Polar metabolites in plasma of male NOD/SCID mice on a folate-replete diet

Male NOD/SCID mice, which lack functional B and T cells, were given a defined diet with adequate folate from five weeks of age. Cheek-bleed plasma was collected weekly for six weeks and pooled across the mice in the group at each time point before hydrophilic-interaction LC-MS. Folate supplies one-carbon units for purine and thymidine synthesis and for remethylating homocysteine to methionine. This diet serves as the reference for a nutrient-matched folate-deficient diet.

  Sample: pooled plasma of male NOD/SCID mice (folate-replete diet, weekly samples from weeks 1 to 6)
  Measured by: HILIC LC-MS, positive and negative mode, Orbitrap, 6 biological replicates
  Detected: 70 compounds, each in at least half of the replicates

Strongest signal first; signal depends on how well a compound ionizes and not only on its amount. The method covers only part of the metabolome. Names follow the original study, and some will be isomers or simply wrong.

Rank	Molecule
1	Glycerophosphocholine
2	Glutamine
3	Proline
4	Histidine
5	Arginine
6	Valine
7	Citric acid
8	Leucine
9	Methionine
10	Urocanic acid
11	Isoleucine
12	Tyrosine
13	Lysine
14	Creatinine
15	Threonine
16	Alanine
17	CAR 4:0
18	Uric acid
19	CAR 3:0
20	Phenylalanine
21	3-Methyl-2-oxovaleric acid
22	2-Oxoglutaric acid
23	Phosphocholine
24	Glutamic acid
25	Inosine
26	ADMA
27	Pantothenic acid
28	Serine
29	CAR 5:0
30	Cytosine
31	2-Hydroxyglutaric acid
32	Cystine
33	Glucose
34	Aspartic acid
35	2-Oxoisovaleric acid
36	cis-Aconitic acid
37	Cytidine
38	Guanine
39	Fumaric acid
40	Allantoin
41	N-Acetylphenylalanine
42	Orotic acid
43	4-Hydroxyphenylpyruvic acid
44	Phosphocreatine
45	3-Hydroxyisobutyric acid
46	Succinic acid
47	Carnosine
48	S-Adenosylmethionine
49	Homocitrulline
50	Glutathione disulfide
51	Uridine
52	Glycine
53	Indolelactic acid
54	Hypotaurine
55	3-Phosphoglyceric acid
56	Glycerol 3-phosphate
57	N-Acetylmethionine
58	Deoxycholic acid
59	Adenine
60	Argininosuccinic acid
61	Biotin
62	S-Adenosylhomocysteine
63	N-Acetylornithine
64	3-Ureidopropionic acid
65	Thymidine
66	Quinolinic acid
67	N-Acetylaspartic acid
68	Phosphoenolpyruvic acid
69	Ureidosuccinic acid
70	Sedoheptulose 7-phosphate

Glycerophosphocholine, glutamine, proline, histidine and arginine give the strongest signals, followed by branched-chain amino acids, citrate and creatinine. Small amounts of glycolytic phosphates such as 3-phosphoglycerate and phosphoenolpyruvate may come from red blood cells lysed during sampling. The six replicates are weekly pools of plasma from the same three or four mice, not independent animals.